APZ42_020492 (Tubulointerstitial nephritis antigen), Daphnia magna

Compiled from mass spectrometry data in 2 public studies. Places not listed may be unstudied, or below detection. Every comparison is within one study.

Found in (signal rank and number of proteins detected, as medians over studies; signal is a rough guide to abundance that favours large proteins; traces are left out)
- gut  no. 260 of 5000 (1 study)
- whole body  no. 600 of 4400 (1 study)
- whole organism  no. 1500 of 2300 (1 study)